Proteome of human THP-1 leukaemia cells after 2 hours of DYRK1A inhibition

DYRK1A is a dual-specificity tyrosine-phosphorylation-regulated kinase that phosphorylates many nuclear and cytoplasmic substrates, among them D-type cyclins, which it marks for degradation. Human THP-1 acute myeloid leukaemia cells were treated for 2 hours with 3 µM SM13797, described as a highly selective DYRK1A inhibitor, or with DMSO vehicle. Whole-cell proteomes were then compared by TMT-labelled mass spectrometry.

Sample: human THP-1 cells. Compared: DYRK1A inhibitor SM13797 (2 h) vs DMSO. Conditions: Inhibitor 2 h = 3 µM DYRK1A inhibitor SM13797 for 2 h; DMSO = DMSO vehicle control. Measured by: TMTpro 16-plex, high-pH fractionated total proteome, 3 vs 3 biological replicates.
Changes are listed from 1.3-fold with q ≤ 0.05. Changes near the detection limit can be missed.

Of 5866 proteins tested, 2 were higher and 1 lower in “Inhibitor 2 h” than in “DMSO”.

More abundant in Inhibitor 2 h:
CLK1 (Dual specificity protein kinase CLK1): 2.6x, 3/3 agree; MSRB2 (Methionine-R-sulfoxide reductase B2, mitochondrial): 1.5x, 3/3 agree.

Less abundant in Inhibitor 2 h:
DENND4C (DENN domain-containing protein 4C): 4.1x, 3/3 agree.

Protein levels change very little after this short exposure. CLK1 rises; it is a close relative of DYRK1A within the CMGC kinase family, so the compound may engage or stabilise it. DENND4C falls sharply.